# Caenorhabditis elegans hyl-1 – Ceramide synthase hyl-1

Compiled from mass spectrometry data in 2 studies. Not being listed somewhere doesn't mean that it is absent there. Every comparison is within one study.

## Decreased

whole L1 larvae of Caenorhabditis elegans (wild type N2); UV-B (60 mJ/cm2, 6 h) vs mock treatment: 2.3-fold (n=5)
whole L1 larvae of Caenorhabditis elegans lin-52(n771) mutants; UV-B (60 mJ/cm2, 6 h) vs mock treatment: 2.5-fold (n=5)
whole Caenorhabditis elegans worms; ufd-3 mutant vs wild type: 1.8-fold (n=3)